**ARHGDIB, Rho GDP dissociation inhibitor beta in Canis lupus**

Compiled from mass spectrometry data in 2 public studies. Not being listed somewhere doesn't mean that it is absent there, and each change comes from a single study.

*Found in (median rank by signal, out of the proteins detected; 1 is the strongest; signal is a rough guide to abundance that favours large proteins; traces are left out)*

- endothelial colony-forming cells: rank 490 of 7200 (1 study)

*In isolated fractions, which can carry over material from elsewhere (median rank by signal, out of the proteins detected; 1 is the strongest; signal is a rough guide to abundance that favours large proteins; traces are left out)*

- jejunum, mucus: rank 330 of 3500 (1 study)
- duodenum, mucus: rank 480 of 3300 (1 study)
- ileum, mucus: rank 480 of 3100 (1 study)
- cecum, mucus: rank 580 of 2700 (1 study)
- distal colon, mucus: rank 880 of 3600 (1 study)
- proximal colon, mucus: rank 960 of 3200 (1 study)

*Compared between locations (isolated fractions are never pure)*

- proximal colon vs jejunum [gastrointestinal mucus from dogs]: 5.9× lower (n=2)